# CELE_Y45G5AM.3, FBA_2 domain-containing protein in Caenorhabditis elegans

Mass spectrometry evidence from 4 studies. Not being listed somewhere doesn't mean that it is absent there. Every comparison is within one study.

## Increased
  UV-B (60 mJ/cm2, 6 h) vs mock treatment, in whole L1 larvae of Caenorhabditis elegans (wild type N2): 5.4x (n=5)
  UV-B (60 mJ/cm2, 6 h) vs mock treatment, in whole L1 larvae of Caenorhabditis elegans lin-52(n771) mutants: 6x (n=5)
  day 6 vs day 0, wild type, in insoluble protein aggregates from Caenorhabditis elegans: quantified only in wt D6 (n=3)
  tif-1A RNAi vs control RNAi at adult day 12, in whole adult Caenorhabditis elegans worms fed E. coli HT115: 2.2x (n=5)
  cisplatin (300 ug/ml, 6 h) vs untreated, in 1-day-old adult Caenorhabditis elegans wild-type worms: 1.3x (n=4)